# Proteins in conditioned medium from mouse mammary tumour-associated fibroblasts, kinase-dead ROCK control condition (rows 1–222 of 1780)

Fibroblasts from a mouse breast cancer model were cultured, and the proteins they released into the culture medium were collected and analysed. The model tests whether activity of Rho-associated kinase (ROCK) in the tumour's epithelial cells reprograms neighbouring fibroblasts into tumour-promoting cancer-associated fibroblasts. This sample is the control arm, in which the ROCK fusion is kinase-dead and cannot signal.

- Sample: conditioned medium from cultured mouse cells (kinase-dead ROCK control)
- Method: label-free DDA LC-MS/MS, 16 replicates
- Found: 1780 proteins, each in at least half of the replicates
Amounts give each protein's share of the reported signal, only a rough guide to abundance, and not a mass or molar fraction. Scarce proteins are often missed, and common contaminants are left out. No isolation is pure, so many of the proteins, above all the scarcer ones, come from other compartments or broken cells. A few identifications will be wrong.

| gene | protein | amount (ppm) |
| --- | --- | --- |
| Fn1 | Fibronectin | 79000 |
| Actg1 | Actin, cytoplasmic 2 | 41000 |
| Tnc | Tenascin | 34000 |
| Clu | Clusterin | 33000 |
| Col1a1 | Collagen alpha-1(I) chain | 25000 |
| Serpine1 | Plasminogen activator inhibitor 1 | 21000 |
| Eno1 | Alpha-enolase | 14000 |
| Sparc | SPARC | 14000 |
| Col1a2 | Collagen alpha-2(I) chain | 14000 |
| Ppia | Peptidyl-prolyl cis-trans isomerase A | 14000 |
| Postn | Periostin | 12000 |
| Bgn | Biglycan | 12000 |
| Pkm | Pyruvate kinase PKM | 12000 |
| Msn | Moesin | 11000 |
| Hspa8 | Heat shock cognate 71 kDa protein | 11000 |
| Flna | Filamin-A | 11000 |
| Thbs1 | Thrombospondin-1 | 11000 |
| Hsp90ab1 | Heat shock protein HSP 90-beta | 10000 |
| Flnb | Filamin-B | 9500 |
| Col12a1 | Collagen alpha-1(XII) chain | 9400 |
| Serpinf1 | Pigment epithelium-derived factor | 8800 |
| Actn4 | Alpha-actinin-4 | 8600 |
| Cfl1 | Cofilin-1 | 8300 |
| Vim | Vimentin | 8000 |
| Myh9 | Myosin-9 | 7800 |
| Tpm1 | Tropomyosin 1, alpha | 7400 |
| Cct3 | T-complex protein 1 subunit gamma | 7200 |
| Tagln2 | Transgelin-2 | 6900 |
| Eef1a1 | Elongation factor 1-alpha 1 | 6800 |
| Aldoa | Fructose-bisphosphate aldolase A | 6500 |
| Igfbp7 | Insulin-like growth factor-binding protein 7 | 6400 |
| Eef2 | Elongation factor 2 | 5600 |
| Pgk1 | Phosphoglycerate kinase 1 | 5500 |
| Vcl | Vinculin | 5400 |
| Tmsb4x | Thymosin beta-4 | 5200 |
| Actn1 | Alpha-actinin-1 | 5200 |
| Pdia3 | Protein disulfide-isomerase A3 | 5000 |
| Gapdh | Glyceraldehyde-3-phosphate dehydrogenase | 4900 |
| Actb | Actin, cytoplasmic 1 | 4800 |
| Vcp | Transitional endoplasmic reticulum ATPase | 4500 |
| Serpinh1 | Serpin H1 | 4500 |
| Nme2 | Nucleoside diphosphate kinase B | 4200 |
| Prdx1 | Peroxiredoxin-1 | 4200 |
| Ywhae | 14-3-3 protein epsilon | 4200 |
| Fbln2 | Fibulin-2 | 4200 |
| Col5a2 | Collagen alpha-2(V) chain | 4100 |
| Lox | Protein-lysine 6-oxidase | 3900 |
| Hspg2 | Basement membrane-specific heparan sulfate proteoglycan core protein | 3700 |
| Tagln | Transgelin | 3600 |
| Tuba1c/Tuba1b | Tubulin alpha-1C chain | 3500 |
| Hspa5 | Endoplasmic reticulum chaperone BiP | 3400 |
| Tpm4 | Tropomyosin alpha-4 chain | 3300 |
| Pfn1 | Profilin-1 | 3100 |
| Ldha | L-lactate dehydrogenase A chain | 3100 |
| Cspg4 | Chondroitin sulfate proteoglycan 4 | 3000 |
| Tpi1 | Triosephosphate isomerase | 2900 |
| Calu | Calumenin | 2800 |
| Ywhaz | 14-3-3 protein zeta/delta | 2800 |
| Anxa1 | Annexin A1 | 2800 |
| Wdr1 | WD repeat-containing protein 1 | 2800 |
| Ahnak | AHNAK nucleoprotein | 2700 |
| Tubb4b | Tubulin beta-4B chain | 2700 |
| Hsp90aa1 | Heat shock protein HSP 90-alpha | 2600 |
| P4hb | Protein disulfide-isomerase | 2600 |
| Tkt | Transketolase | 2600 |
| Hist1h2bp/H2bc4/H2bc18/… | Histone H2B type 1-P | 2500 |
| Ctsl | Procathepsin L | 2500 |
| Col5a1 | Collagen alpha-1(V) chain | 2500 |
| Cp | Ceruloplasmin | 2400 |
| Gdi2 | Rab GDP dissociation inhibitor beta | 2400 |
| B2m | Beta-2-microglobulin | 2400 |
| Pgam1 | Phosphoglycerate mutase 1 | 2400 |
| Tpm3 | Tropomyosin alpha-3 chain | 2300 |
| Prdx6 | Peroxiredoxin-6 | 2300 |
| Inhba | Inhibin beta A chain | 2200 |
| Nucb1 | Nucleobindin-1 | 2200 |
| Lmna | Prelamin-A/C | 2200 |
| Anxa2 | Annexin A2 | 2200 |
| Ywhag | 14-3-3 protein gamma | 2100 |
| Rpsa | Small ribosomal subunit protein uS2 | 2100 |
| Arhgdia | Rho GDP-dissociation inhibitor 1 | 2000 |
| Plec | Plectin | 2000 |
| Tmsb10 | Thymosin beta-10 | 2000 |
| Cap1 | Adenylyl cyclase-associated protein 1 | 2000 |
| Ahcyl1 | S-adenosylhomocysteine hydrolase-like protein 1 | 2000 |
| Aebp1 | Adipocyte enhancer-binding protein 1 | 2000 |
| Tln1 | Talin-1 | 1900 |
| Cald1 | Caldesmon 1 | 1900 |
| H4c1 | Histone H4 | 1900 |
| Akr1b1 | Aldo-keto reductase family 1 member B1 | 1800 |
| Nid1 | Nidogen-1 | 1800 |
| Ltbp2 | Latent-transforming growth factor beta-binding protein 2 | 1800 |
| Krt18 | Keratin, type I cytoskeletal 18 | 1800 |
| Cpe | Carboxypeptidase E | 1800 |
| Thbs2 | Thrombospondin-2 | 1800 |
| Fstl1 | Follistatin-related protein 1 | 1700 |
| Hsp90b1 | Endoplasmin | 1700 |
| Rplp2 | Large ribosomal subunit protein P2 | 1700 |
| Tpt1 | Translationally-controlled tumor protein | 1600 |
| Myl6 | Myosin light polypeptide 6 | 1600 |
| Iqgap1 | Ras GTPase-activating-like protein IQGAP1 | 1600 |
| Sfn | 14-3-3 protein sigma | 1600 |
| Cotl1 | Coactosin-like protein | 1600 |
| Actc1/Acta1 | Actin, alpha cardiac muscle 1 | 1600 |
| Gpi | Glucose-6-phosphate isomerase | 1600 |
| Eef1g | Elongation factor 1-gamma | 1600 |
| Csf1 | Macrophage colony-stimulating factor 1 | 1600 |
| Ctsd | Cathepsin D | 1500 |
| Hnrnpa2b1 | Heterogeneous nuclear ribonucleoproteins A2/B1 | 1500 |
| Lgals1 | Galectin-1 | 1500 |
| Dbi | Acyl-CoA-binding protein | 1500 |
| Npm1 | Nucleophosmin | 1500 |
| Htra1 | Serine protease HTRA1 | 1400 |
| Fasn | Fatty acid synthase | 1400 |
| H2ac12/H2aj/H2ac15/… | Histone H2A type 1-H | 1400 |
| Hspa4 | Heat shock 70 kDa protein 4 | 1400 |
| Dstn | Destrin | 1400 |
| Rps27a | Ubiquitin-ribosomal protein eS31 fusion protein | 1400 |
| Mmp2 | 72 kDa type IV collagenase | 1400 |
| Ptk7 | Inactive tyrosine-protein kinase 7 | 1400 |
| Lamc2 | Laminin subunit gamma-2 | 1300 |
| Rps8 | Small ribosomal subunit protein eS8 | 1300 |
| Ctsb | Cathepsin B | 1300 |
| Rpl5 | Large ribosomal subunit protein uL18 | 1300 |
| Akr1a1 | Aldo-keto reductase family 1 member A1 | 1300 |
| Fscn1 | Fascin | 1300 |
| Cdh1 | Cadherin-1 | 1300 |
| Ncl | Nucleolin | 1200 |
| Cltc | Clathrin heavy chain 1 | 1200 |
| Cstb | Cystatin-B | 1200 |
| Pxdn | Peroxidasin homolog | 1200 |
| Krt8 | Keratin, type II cytoskeletal 8 | 1200 |
| Rpl4 | Large ribosomal subunit protein uL4 | 1200 |
| Stip1 | Stress-induced-phosphoprotein 1 | 1200 |
| Rpl27 | Large ribosomal subunit protein eL27 | 1200 |
| Pla2g7 | Platelet-activating factor acetylhydrolase | 1200 |
| Pcolce | Procollagen C-endopeptidase enhancer 1 | 1200 |
| Eif4a1 | Eukaryotic initiation factor 4A-I | 1200 |
| Rps3a | Small ribosomal subunit protein eS1 | 1200 |
| Cct2 | T-complex protein 1 subunit beta | 1200 |
| Ran | GTP-binding nuclear protein Ran | 1100 |
| H3c2/H3c1 | Histone H3.2 | 1100 |
| Pgd | 6-phosphogluconate dehydrogenase, decarboxylating | 1100 |
| Itgb1 | Integrin beta-1 | 1100 |
| Ywhab | 14-3-3 protein beta/alpha | 1100 |
| Prdx2 | Peroxiredoxin-2 | 1100 |
| Lama3 | Laminin subunit alpha-3 | 1100 |
| Col3a1 | Collagen alpha-1(III) chain | 1100 |
| Tubb5 | Tubulin beta-5 chain | 1100 |
| Calr | Calreticulin | 1100 |
| Sod1 | Superoxide dismutase [Cu-Zn] | 1100 |
| Rpl6 | Large ribosomal subunit protein eL6 | 1000 |
| Capg | Macrophage-capping protein | 1000 |
| Gsto1 | Glutathione S-transferase omega-1 | 1000 |
| Rps16 | Small ribosomal subunit protein uS9 | 1000 |
| Gsn | Gelsolin | 1000 |
| Rps19 | Small ribosomal subunit protein eS19 | 1000 |
| Anxa3 | Annexin A3 | 1000 |
| Rps7 | Small ribosomal subunit protein eS7 | 1000 |
| Rpl7a | Large ribosomal subunit protein eL8 | 990 |
| Lamc1 | Laminin subunit gamma-1 | 990 |
| Hmgb1 | High mobility group protein B1 | 990 |
| Rack1 | Small ribosomal subunit protein RACK1 | 990 |
| Cct5 | T-complex protein 1 subunit epsilon | 980 |
| Lamb3 | Laminin subunit beta-3 | 980 |
| Plod3 | Multifunctional procollagen lysine hydroxylase and glycosyltransferase LH3 | 970 |
| Pebp1 | Phosphatidylethanolamine-binding protein 1 | 970 |
| Pdlim1 | PDZ and LIM domain protein 1 | 970 |
| Mif | Macrophage migration inhibitory factor | 960 |
| Hnrnpa1 | Heterogeneous nuclear ribonucleoprotein A1 | 960 |
| Anxa6 | Annexin | 940 |
| Lcp1 | Plastin-2 | 930 |
| S100a11 | Protein S100-A11 | 930 |
| Plod1 | Procollagen-lysine,2-oxoglutarate 5-dioxygenase 1 | 930 |
| Uba1 | Ubiquitin-like modifier-activating enzyme 1 | 930 |
| Col15a1 | Collagen alpha-1(XV) chain | 910 |
| Bmp1 | Bone morphogenetic protein 1 | 900 |
| Cct8 | T-complex protein 1 subunit theta | 900 |
| Clic1 | Chloride intracellular channel protein 1 | 890 |
| Cct6a | T-complex protein 1 subunit zeta | 890 |
| Rbm3 | RNA-binding protein 3 | 880 |
| Rps3 | Small ribosomal subunit protein uS3 | 880 |
| Anxa5 | Annexin A5 | 880 |
| Qsox1 | Sulfhydryl oxidase 1 | 880 |
| Rpl13 | Large ribosomal subunit protein eL13 | 870 |
| Esd | S-formylglutathione hydrolase | 870 |
| S100a6 | Protein S100-A6 | 870 |
| Ywhah | 14-3-3 protein eta | 860 |
| Cst3 | Cystatin-C | 860 |
| Mmp9 | Matrix metalloproteinase-9 | 860 |
| Serping1 | Plasma protease C1 inhibitor | 850 |
| Lamb1 | Laminin subunit beta-1 | 840 |
| Pdcd6ip | Programmed cell death 6-interacting protein | 840 |
| Eef1d | Elongation factor 1-delta | 830 |
| Hnrnpab | Heterogeneous nuclear ribonucleoprotein A/B | 830 |
| Psap | Prosaposin | 830 |
| Col7a1 | Collagen alpha-1(VII) chain | 820 |
| Loxl2 | Lysyl oxidase homolog 2 | 820 |
| Pabpc1 | Polyadenylate-binding protein 1 | 810 |
| Chi3l1 | Chitinase-3-like protein 1 | 810 |
| Dync1h1 | Cytoplasmic dynein 1 heavy chain 1 | 800 |
| Dock7 | Dedicator of cytokinesis protein 7 | 790 |
| Rps18 | Small ribosomal subunit protein uS13 | 790 |
| Rpl14 | Large ribosomal subunit protein eL14 | 790 |
| Serpine2 | Glia-derived nexin | 780 |
| Tcp1 | T-complex protein 1 subunit alpha | 780 |
| H2-D1 | H2-D1 protein | 770 |
| Rplp0 | Large ribosomal subunit protein uL10 | 770 |
| Lasp1 | LIM and SH3 domain protein 1 | 760 |
| Ctnna1 | Catenin alpha-1 | 760 |
| Fkbp1a | Peptidyl-prolyl cis-trans isomerase FKBP1A | 760 |
| Rpl7 | Large ribosomal subunit protein uL30 | 740 |
| Rps4x | Small ribosomal subunit protein eS4 | 740 |
| Timp1 | Metalloproteinase inhibitor 1 | 730 |
| Psma7 | Proteasome subunit alpha type-7 | 730 |
| Ybx1 | Y-box-binding protein 1 | 730 |
| Eif5a | Eukaryotic translation initiation factor 5A-1 | 730 |
| Zyx | Zyxin | 720 |
| Hnrnpa3 | Heterogeneous nuclear ribonucleoprotein A3 | 710 |
| Pdlim5 | PDZ and LIM domain protein 5 | 710 |
| Rpl18 | Large ribosomal subunit protein eL18 | 700 |
| Set | Protein SET | 690 |

Extracellular matrix and matricellular proteins typical of activated fibroblasts lead the list: fibronectin, tenascin, type I collagen, SPARC, periostin, biglycan and PAI-1. Abundant cytoplasmic proteins such as actin, enolase, pyruvate kinase and heat shock proteins are also prominent, as usual in conditioned medium, where some come from leaked or dying cells rather than secretion.